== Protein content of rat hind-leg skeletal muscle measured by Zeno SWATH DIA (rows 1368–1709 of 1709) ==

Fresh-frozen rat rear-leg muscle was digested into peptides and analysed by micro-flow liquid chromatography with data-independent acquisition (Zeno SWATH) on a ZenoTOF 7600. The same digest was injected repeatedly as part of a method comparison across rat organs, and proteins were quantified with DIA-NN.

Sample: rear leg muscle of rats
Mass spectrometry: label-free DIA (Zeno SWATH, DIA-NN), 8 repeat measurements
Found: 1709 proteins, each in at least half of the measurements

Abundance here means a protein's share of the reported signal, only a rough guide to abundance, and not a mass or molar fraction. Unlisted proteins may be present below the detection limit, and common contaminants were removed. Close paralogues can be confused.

Signal transducer and activator of transcription 5B (Stat5b): 22 ppm; Interleukin enhancer-binding factor 3 (Ilf3): 22 ppm; Ubiquitin-associated domain-containing protein 1 (Ubac1): 22 ppm; Protein kinase C and casein kinase substrate in neurons 2 protein (Pacsin2): 22 ppm; Calcineurin B homologous protein 1 (Chp1): 22 ppm; Casein kinase I isoform alpha (Csnk1a1): 22 ppm; Ezrin (Ezr): 22 ppm; Sorting nexin-5 (Snx5): 22 ppm; Phosphatidylinositol 3,4,5-trisphosphate 5-phosphatase 1 (Inpp5d): 22 ppm; DNA repair nuclease/redox regulator APEX1 (Apex1): 21 ppm; Actin-histidine N-methyltransferase (Setd3): 21 ppm; Monoglyceride lipase (Mgll): 21 ppm; Nardilysin (Nrdc): 21 ppm; EF-hand domain-containing protein D2 (Efhd2): 21 ppm; Microtubule-associated protein RP/EB family member 2 (Mapre2): 21 ppm; Hippocalcin-like protein 1 (Hpcal1): 21 ppm; Cytoplasmic dynein 1 light intermediate chain 2 (Dync1li2): 21 ppm; Ubiquilin-1 (Ubqln1): 21 ppm; Microtubule-associated protein 1B (Map1b): 21 ppm; ADP-ribosylation factor-like protein 1 (Arl1): 21 ppm; ADP-ribosylation factor GTPase-activating protein 2 (Arfgap2): 21 ppm.
Far upstream element-binding protein 1 (Fubp1): 21 ppm; Ral GTPase-activating protein subunit alpha-1 (Ralgapa1): 21 ppm; H/ACA ribonucleoprotein complex subunit DKC1 (Dkc1): 21 ppm; Actin-related protein 2/3 complex subunit 5 (Arpc5): 20 ppm; Very-long-chain 3-oxoacyl-CoA reductase (Hsd17b12): 20 ppm; Arginase-1 (Arg1): 20 ppm; Retinoid-inducible serine carboxypeptidase (Scpep1): 20 ppm; U5 small nuclear ribonucleoprotein 200 kDa helicase (Snrnp200): 20 ppm; Mitofusin-1 (Mfn1): 20 ppm; NEDD8-activating enzyme E1 catalytic subunit (Uba3): 20 ppm; Protein phosphatase methylesterase 1 (Ppme1): 20 ppm; Gamma-adducin (Add3): 20 ppm; Quinone oxidoreductase-like protein 2 (B0BNC9): 20 ppm; Protein CutA (Cuta): 20 ppm; Methionine aminopeptidase 2 (Metap2): 20 ppm; Septin-9 (Septin9): 20 ppm; Lipolysis-stimulated lipoprotein receptor (Lsr): 20 ppm; Extended synaptotagmin-1 (Esyt1): 19 ppm; Sodium/potassium-transporting ATPase subunit beta-3 (Atp1b3): 19 ppm; Leucyl-cystinyl aminopeptidase (Lnpep): 19 ppm; Vacuolar protein sorting-associated protein 29 (Vps29): 19 ppm.
Triokinase/FMN cyclase (Tkfc): 19 ppm; Glial fibrillary acidic protein (Gfap): 19 ppm; Medium-chain acyl-CoA ligase ACSF2, mitochondrial (Acsf2): 19 ppm; Thioredoxin-related transmembrane protein 2 (Tmx2): 19 ppm; Endoplasmic reticulum aminopeptidase 1 (Erap1): 19 ppm; Evolutionarily conserved signaling intermediate in Toll pathway, mitochondrial (Ecsit): 19 ppm; Copine-1 (Cpne1): 19 ppm; WW domain-binding protein 11 (Wbp11): 19 ppm; Activated RNA polymerase II transcriptional coactivator p15 (Sub1): 19 ppm; Phospholipid phosphatase 3 (Plpp3): 19 ppm; Protein DEK (Dek): 19 ppm; Zinc finger CCCH domain-containing protein 15 (Zc3h15): 18 ppm; Retinol-binding protein 4 (Rbp4): 18 ppm; Signal recognition particle subunit SRP54 (Srp54): 18 ppm; Thiopurine S-methyltransferase (Tpmt): 18 ppm; Phytanoyl-CoA dioxygenase, peroxisomal (Phyh): 18 ppm; F-box only protein 6 (Fbxo6): 18 ppm; Rho GTPase-activating protein 17 (Arhgap17): 18 ppm; Aldehyde dehydrogenase family 16 member A1 (Aldh16a1): 18 ppm; Translation initiation factor eIF2B subunit gamma (Eif2b3): 18 ppm; Serine/threonine-protein phosphatase 6 catalytic subunit (Ppp6c): 18 ppm.
Coronin-1A (Coro1a): 18 ppm; Glutathione synthetase (Gss): 18 ppm; ADP-ribosylation factor 4 (Arf4): 18 ppm; Leiomodin-2 (Lmod2): 18 ppm; CD9 antigen (Cd9): 18 ppm; Coiled-coil domain-containing protein 91 (Ccdc91): 18 ppm; Palmdelphin (Palmd): 18 ppm; FAS-associated factor 1 (Faf1): 17 ppm; Glyceraldehyde-3-phosphate dehydrogenase, testis-specific (Gapdhs): 17 ppm; Nuclear pore complex protein Nup93 (Nup93): 17 ppm; Integrin alpha-1 (Itga1): 17 ppm; Short/branched chain specific acyl-CoA dehydrogenase, mitochondrial (Acadsb): 17 ppm; Glutathione S-transferase kappa 1 (Gstk1): 17 ppm; Platelet endothelial cell adhesion molecule (Pecam1): 17 ppm; Dynamin-3 (Dnm3): 17 ppm; Cytoglobin (Cygb): 17 ppm; Tight junction protein ZO-1 (Tjp1): 17 ppm; Extracellular superoxide dismutase [Cu-Zn] (Sod3): 17 ppm; Large ribosomal subunit protein bL17m (Mrpl17): 17 ppm; Threonine synthase-like 2 (Thnsl2): 17 ppm; MYG1 exonuclease (Myg1): 17 ppm.
Protein phosphatase 1F (Ppm1f): 17 ppm; Aldehyde dehydrogenase family 3 member A2 (Aldh3a2): 17 ppm; Large ribosomal subunit protein mL42 (Mrpl42): 17 ppm; Immunoglobulin-binding protein 1 (Igbp1): 17 ppm; Adenosine 5'-monophosphoramidase HINT3 (Hint3): 16 ppm; Elongation factor Ts, mitochondrial (Tsfm): 16 ppm; Stomatin-like protein 2, mitochondrial (Stoml2): 16 ppm; Ras-related protein Rab-1B (Rab1b): 16 ppm; Leucine-rich repeat flightless-interacting protein 1 (Lrrfip1): 16 ppm; Serine/threonine-protein kinase 24 (Stk24): 16 ppm; Alpha-methylacyl-CoA racemase (Amacr): 16 ppm; GTP-binding protein Rheb (Rheb): 16 ppm; Serine/threonine-protein phosphatase PP1-gamma catalytic subunit (Ppp1cc): 16 ppm; Eukaryotic translation initiation factor 1A (Eif1a): 16 ppm; Caveolin-2 (Cav2): 16 ppm; Alpha-2-macroglobulin receptor-associated protein (Lrpap1): 16 ppm; Proliferating cell nuclear antigen (Pcna): 16 ppm; Poly [ADP-ribose] polymerase 1 (Parp1): 15 ppm; Gamma-aminobutyric acid receptor-associated protein-like 2 (Gabarapl2): 15 ppm; 1-phosphatidylinositol 4,5-bisphosphate phosphodiesterase delta-1 (Plcd1): 15 ppm; Cytosolic acyl coenzyme A thioester hydrolase (Acot7): 15 ppm.
Inositol-3-phosphate synthase 1 (Isyna1): 15 ppm; MOB kinase activator 1A (Mob1a): 15 ppm; Small ribosomal subunit protein mS31 (Mrps31): 15 ppm; Unconventional myosin-Vb (Myo5b): 15 ppm; N-alpha-acetyltransferase 11 (Naa11): 15 ppm; PEST proteolytic signal-containing nuclear protein (Pcnp): 15 ppm; Cytosolic iron-sulfur assembly component 3 (Ciao3): 15 ppm; Guanine nucleotide-binding protein G(q) subunit alpha (Gnaq): 15 ppm; Coronin-7 (Coro7): 15 ppm; Argininosuccinate lyase (Asl): 15 ppm; Large ribosomal subunit protein uL10m (Mrpl10): 14 ppm; m-AAA protease-interacting protein 1, mitochondrial (Maip1): 14 ppm; Nuclear factor 1 A-type (Nfia): 14 ppm; Structural maintenance of chromosomes protein 1A (Smc1a): 14 ppm; Protein phosphatase 1 regulatory subunit 12A (Ppp1r12a): 14 ppm; Mitochondrial coenzyme A transporter SLC25A42 (Slc25a42): 14 ppm; Toll-interacting protein (Tollip): 14 ppm; Vacuolar protein sorting-associated protein 45 (Vps45): 14 ppm; Cytosolic Fe-S cluster assembly factor NUBP2 (Nubp2): 14 ppm; Dolichyl-diphosphooligosaccharide--protein glycosyltransferase subunit MAGT1 (Magt1): 14 ppm; Prolyl 4-hydroxylase subunit alpha-1 (P4ha1): 14 ppm.
Acidic leucine-rich nuclear phosphoprotein 32 family member E (Anp32e): 14 ppm; Glutathione S-transferase alpha-4 (Gsta4): 14 ppm; Small ribosomal subunit protein uS15m (Mrps15): 14 ppm; Transmembrane emp24 domain-containing protein 7 (Tmed7): 14 ppm; ATP-dependent DNA helicase Q1 (Recql): 14 ppm; Contactin-1 (Cntn1): 14 ppm; Arsenite methyltransferase (As3mt): 14 ppm; Long-chain-fatty-acid--CoA ligase 4 (Acsl4): 14 ppm; Protein Niban 1 (Niban1): 14 ppm; Nucleoprotein TPR (Tpr): 14 ppm; Na(+)/H(+) exchange regulatory cofactor NHE-RF2 (Nherf2): 14 ppm; Fructose-bisphosphate aldolase C (Aldoc): 13 ppm; Signal transducer and activator of transcription 3 (Stat3): 13 ppm; RNA-binding protein 8A (Rbm8a): 13 ppm; Glycogen synthase kinase-3 alpha (Gsk3a): 13 ppm; Phosphoribosyl pyrophosphate synthase-associated protein 2 (Prpsap2): 13 ppm; Rho guanine nucleotide exchange factor 7 (Arhgef7): 13 ppm; ADP-ribosylhydrolase ARH1 (Adprh): 13 ppm; Ubiquitin carboxyl-terminal hydrolase 10 (Usp10): 13 ppm; Probable ATP-dependent RNA helicase DDX46 (Ddx46): 13 ppm; Choline/ethanolaminephosphotransferase 1 (Cept1): 13 ppm.
N-acetylgalactosamine kinase (Galk2): 13 ppm; Vacuolar protein sorting-associated protein 28 homolog (Vps28): 13 ppm; Arginine-hydroxylase NDUFAF5, mitochondrial (Ndufaf5): 13 ppm; Phosphatidylinositol-binding clathrin assembly protein (Picalm): 13 ppm; Small ribosomal subunit protein mS26 (Mrps26): 13 ppm; Ras-related GTP-binding protein A (Rraga): 13 ppm; Ethylmalonyl-CoA decarboxylase (Echdc1): 13 ppm; Alpha-N-acetylgalactosaminidase (Naga): 13 ppm; ADP-ribosylation factor 6 (Arf6): 13 ppm; Glia maturation factor beta (Gmfb): 13 ppm; Monocarboxylate transporter 1 (Slc16a1): 13 ppm; Distal membrane-arm assembly complex protein 2 (Dmac2): 13 ppm; Endophilin-A2 (Sh3gl1): 13 ppm; Sideroflexin-3 (Sfxn3): 13 ppm; LRP chaperone MESD (Mesd): 13 ppm; Pyridoxine-5'-phosphate oxidase (Pnpo): 13 ppm; Unconventional myosin-Ib (Myo1b): 12 ppm; N-alpha-acetyltransferase 25, NatB auxiliary subunit (Naa25): 12 ppm; Emerin (Emd): 12 ppm; Methionine adenosyltransferase 2 subunit beta (Mat2b): 12 ppm; Programmed cell death protein 6 (Pdcd6): 12 ppm.
Leucine-rich repeat flightless-interacting protein 2 (Lrrfip2): 12 ppm; V-type proton ATPase subunit C 1 (Atp6v1c1): 12 ppm; Adenosine deaminase (Ada): 12 ppm; Phosphatidylinositol 5-phosphate 4-kinase type-2 beta (Pip4k2b): 12 ppm; ATP-dependent 6-phosphofructokinase, liver type (Pfkl): 12 ppm; Growth hormone-inducible transmembrane protein (Ghitm): 12 ppm; Large ribosomal subunit protein mL46 (Mrpl46): 12 ppm; Protein farnesyltransferase/geranylgeranyltransferase type-1 subunit alpha (Fnta): 12 ppm; Trafficking protein particle complex subunit 1 (Trappc1): 12 ppm; Coiled-coil domain-containing protein 33 (Ccdc33): 12 ppm; Dipeptidyl peptidase 1 (Ctsc): 12 ppm; Disabled homolog 2 (Dab2): 12 ppm; Multiple inositol polyphosphate phosphatase 1 (Minpp1): 12 ppm; Kinesin-like protein KIF1C (Kif1c): 12 ppm; 5'-AMP-activated protein kinase catalytic subunit alpha-1 (Prkaa1): 12 ppm; Lysophospholipid acyltransferase 5 (Lpcat3): 12 ppm; Inositol monophosphatase 2 (Impa2): 12 ppm; S-adenosylhomocysteine hydrolase-like protein 1 (Ahcyl1): 11 ppm; Phosphatidylserine lipase ABHD16A (Abhd16a): 11 ppm; NEDD8-activating enzyme E1 regulatory subunit (Nae1): 11 ppm; Cleavage and polyadenylation specificity factor subunit 5 (Nudt21): 11 ppm.
Immediate early response 3-interacting protein 1 (Ier3ip1): 11 ppm; Nucleoside diphosphate kinase A (Nme1): 11 ppm; Cell division cycle 5-like protein (Cdc5l): 11 ppm; ATP-dependent zinc metalloprotease YME1L1 (Yme1l1): 11 ppm; T-kininogen 2 (P08932): 11 ppm; Ubiquitin-like modifier-activating enzyme 5 (Uba5): 11 ppm; High mobility group nucleosome-binding domain-containing protein 5 (Hmgn5): 11 ppm; Acetyl-CoA carboxylase 1 (Acaca): 11 ppm; Tubulin gamma-1 chain (Tubg1): 11 ppm; Methyl-CpG-binding protein 2 (Mecp2): 11 ppm; Probable cytosolic iron-sulfur protein assembly protein CIAO1 (Ciao1): 10 ppm; Junction plakoglobin (Jup): 10 ppm; Disks large homolog 1 (Dlg1): 10 ppm; IgG receptor FcRn large subunit p51 (Fcgrt): 10 ppm; Potassium voltage-gated channel subfamily A member 2 (Kcna2): 10 ppm; Glutathione S-transferase A6 (Gsta6): 10 ppm; Peptide-N(4)-(N-acetyl-beta-glucosaminyl)asparagine amidase (Ngly1): 10 ppm; Ectonucleotide pyrophosphatase/phosphodiesterase family member 1 (Enpp1): 10 ppm; Mitochondrial outer membrane protein SLC25A46 (Slc25a46): 10 ppm; Eukaryotic translation initiation factor 2 subunit 3, Y-linked (Eif2s3y): 9.9 ppm; Golgi apparatus protein 1 (Glg1): 9.9 ppm.
Sec1 family domain-containing protein 1 (Scfd1): 9.9 ppm; ATP-dependent RNA helicase DDX25 (Ddx25): 9.9 ppm; Serine/threonine-protein kinase mTOR (Mtor): 9.9 ppm; Complement component receptor 1-like protein (Cr1l): 9.9 ppm; STE20/SPS1-related proline-alanine-rich protein kinase (Stk39): 9.8 ppm; ATP-binding cassette sub-family F member 3 (Abcf3): 9.7 ppm; Amino acid transporter heavy chain SLC3A2 (Slc3a2): 9.7 ppm; Thiamine-triphosphatase (Thtpa): 9.6 ppm; Elongator complex protein 1 (Elp1): 9.6 ppm; ARF GTPase-activating protein GIT1 (Git1): 9.5 ppm; Enhancer of mRNA-decapping protein 4 (Edc4): 9.5 ppm; von Willebrand factor A domain-containing protein 5A (Vwa5a): 9.5 ppm; Twinfilin-1 (Twf1): 9.5 ppm; Ectonucleoside triphosphate diphosphohydrolase 1 (Entpd1): 9.5 ppm; Lanosterol synthase (Lss): 9.4 ppm; FAST kinase domain-containing protein 4 (Tbrg4): 9.4 ppm; Angiotensin-converting enzyme (Ace): 9.4 ppm; Serum paraoxonase/arylesterase 1 (Pon1): 9.3 ppm; Large ribosomal subunit protein uL16m (Mrpl16): 9.3 ppm; RWD domain-containing protein 4 (Rwdd4): 9.2 ppm; Protein O-GlcNAcase (Oga): 9.2 ppm.
Antigen-presenting glycoprotein CD1d (Cd1d): 9.1 ppm; Serine protease HTR4 (Htra4): 9.1 ppm; Sepiapterin reductase (Spr): 9.1 ppm; Syntaxin-4 (Stx4): 9.1 ppm; Complex III assembly factor LYRM7 (Lyrm7): 9 ppm; A-kinase anchor protein 2 (Akap2): 9 ppm; Deoxyuridine 5'-triphosphate nucleotidohydrolase (Dut): 8.9 ppm; DDB1- and CUL4-associated factor 8 (Dcaf8): 8.6 ppm; Coiled-coil domain-containing protein 22 (Ccdc22): 8.6 ppm; Rho-related GTP-binding protein RhoB (Rhob): 8.6 ppm; ADP-ribosylation factor-binding protein GGA3 (Gga3): 8.4 ppm; Secernin-2 (Scrn2): 8.4 ppm; CDP-diacylglycerol--inositol 3-phosphatidyltransferase (Cdipt): 8.3 ppm; Dynein light chain 2, cytoplasmic (Dynll2): 8.3 ppm; Ataxin-10 (Atxn10): 8.3 ppm; Glypican-1 (Gpc1): 8.2 ppm; Nestin (Nes): 8.2 ppm; Methionine-R-sulfoxide reductase B2, mitochondrial (Msrb2): 8.1 ppm; NADH-ubiquinone oxidoreductase chain 1 (Mt-nd1): 8.1 ppm; Programmed cell death protein 10 (Pdcd10): 8 ppm; Myb-binding protein 1A (Mybbp1a): 8 ppm.
Calponin-1 (Cnn1): 8 ppm; Calcium load-activated calcium channel (Tmco1): 8 ppm; Interferon-induced, double-stranded RNA-activated protein kinase (Eif2ak2): 8 ppm; Ig lambda-2 chain C region (P20767): 8 ppm; Plasma membrane calcium-transporting ATPase 4 (Atp2b4): 8 ppm; Ubiquitin carboxyl-terminal hydrolase 4 (Usp4): 7.9 ppm; Mitogen-activated protein kinase 9 (Mapk9): 7.7 ppm; Small ribosomal subunit protein uS7m (Mrps7): 7.7 ppm; Protein pelota homolog (Pelo): 7.6 ppm; La-related protein 7 (Larp7): 7.6 ppm; Large ribosomal subunit protein uL2m (Mrpl2): 7.6 ppm; Peroxisomal acyl-coenzyme A oxidase 1 (Acox1): 7.5 ppm; Chromatin target of PRMT1 protein (Chtop): 7.5 ppm; Galactose mutarotase (Galm): 7.4 ppm; BRO1 domain-containing protein BROX (Brox): 7.4 ppm; Ectonucleotide pyrophosphatase/phosphodiesterase family member 3 (Enpp3): 7.3 ppm; Cystatin-C (Cst3): 7.3 ppm; Sterol-4-alpha-carboxylate 3-dehydrogenase, decarboxylating (Nsdhl): 7.3 ppm; Protein tyrosine phosphatase type IVA 2 (Ptp4a2): 7.3 ppm; Large ribosomal subunit protein mL41 (Mrpl41): 7.2 ppm; Threonine--tRNA ligase, mitochondrial (Tars2): 7.2 ppm.
Drebrin (Dbn1): 7.1 ppm; DnaJ homolog subfamily C member 8 (Dnajc8): 7.1 ppm; Myristoylated alanine-rich C-kinase substrate (Marcks): 7 ppm; UAP56-interacting factor (Fyttd1): 6.8 ppm; Mannosyl-oligosaccharide glucosidase (Mogs): 6.8 ppm; Rano class II histocompatibility antigen, B-1 beta chain (RT1-Bb): 6.8 ppm; Ras-related protein Rab-12 (Rab12): 6.8 ppm; Delta(14)-sterol reductase LBR (Lbr): 6.6 ppm; Major prion protein (Prnp): 6.6 ppm; L-xylulose reductase (Dcxr): 6.5 ppm; Proteasome subunit beta type-10 (Psmb10): 6.5 ppm; CD44 antigen (Cd44): 6.4 ppm; Extracellular matrix protein 1 (Ecm1): 6.3 ppm; PC4 and SFRS1-interacting protein (Psip1): 6.2 ppm; Carboxypeptidase B2 (Cpb2): 6.2 ppm; PDZ domain-containing protein GIPC1 (Gipc1): 6.2 ppm; Atlastin-1 (Atl1): 6.1 ppm; Large ribosomal subunit protein mL64 (Gadd45gip1): 6 ppm; Cytochrome b5 type B (Cyb5b): 6 ppm; Golgi resident protein GCP60 (Acbd3): 5.9 ppm; Kinesin-like protein KIF2A (Kif2a): 5.9 ppm.
Tissue alpha-L-fucosidase (Fuca1): 5.9 ppm; Deoxyhypusine hydroxylase (Dohh): 5.9 ppm; Ufm1-specific protease 2 (Ufsp2): 5.8 ppm; Lysosomal alpha-glucosidase (Gaa): 5.8 ppm; BRISC and BRCA1-A complex member 1 (Babam1): 5.7 ppm; Solute carrier family 41 member 3 (Slc41a3): 5.6 ppm; Growth factor receptor-bound protein 14 (Grb14): 5.5 ppm; N-acetylneuraminate lyase (Npl): 5.5 ppm; E3 ubiquitin-protein ligase TRIP12 (Trip12): 5.5 ppm; Abl interactor 1 (Abi1): 5.5 ppm; Elastin (Eln): 5.5 ppm; Cold-inducible RNA-binding protein (Cirbp): 5.4 ppm; RNA-binding protein with serine-rich domain 1 (Rnps1): 5.4 ppm; UDP-glucose 6-dehydrogenase (Ugdh): 5.2 ppm; Nicastrin (Ncstn): 5.2 ppm; Phosphatidylinositol-3-phosphatase SAC1 (Sacm1l): 5.2 ppm; Large ribosomal subunit protein uL23m (Mrpl23): 5.2 ppm; Interleukin enhancer-binding factor 2 (Ilf2): 5.1 ppm; Protein phosphatase 1G (Ppm1g): 5 ppm; WD40 repeat-containing protein SMU1 (Smu1): 4.9 ppm; Cell adhesion molecule 3 (Cadm3): 4.9 ppm.
Synaptojanin-1 (Synj1): 4.9 ppm; Septin-5 (Septin5): 4.8 ppm; ERO1-like protein alpha (Ero1a): 4.6 ppm; Kelch-like protein 22 (Klhl22): 4.6 ppm; Latexin (Lxn): 4.5 ppm; Ras-related protein Ral-B (Ralb): 4.4 ppm; Syntaxin-8 (Stx8): 4.4 ppm; H/ACA ribonucleoprotein complex subunit 1 (Gar1): 4.4 ppm; N-alpha-acetyltransferase 35, NatC auxiliary subunit (Naa35): 4.4 ppm; Golgin subfamily A member 2 (Golga2): 4.4 ppm; Ribosome-releasing factor 2, mitochondrial (Gfm2): 4.2 ppm; PDZ and LIM domain protein 4 (Pdlim4): 4 ppm; Hepatoma-derived growth factor-related protein 3 (Hdgfl3): 4 ppm; NEDD8-conjugating enzyme UBE2F (Ube2f): 3.9 ppm; Sodium channel regulatory subunit beta-1 (Scn1b): 3.8 ppm; TSC22 domain family protein 1 (Tsc22d1): 3.8 ppm; Catenin beta-1 (Ctnnb1): 3.6 ppm; Protein FMC1 homolog (Fmc1): 3.4 ppm; Striatin (Strn): 3.3 ppm; Guanylate-binding protein 2 (Gbp2): 3 ppm; Serine/threonine-protein kinase N1 (Pkn1): 2.8 ppm.
Centromere/kinetochore protein zw10 homolog (Zw10): 2.7 ppm; Ferritin light chain 1 (Ftl1): 2.5 ppm; Leiomodin-1 (Lmod1): 2.5 ppm; Translation initiation factor eIF2B subunit delta (Eif2b4): 2.2 ppm; Procollagen-lysine,2-oxoglutarate 5-dioxygenase 1 (Plod1): 2.2 ppm; ATP-binding cassette sub-family D member 3 (Abcd3): 1.9 ppm.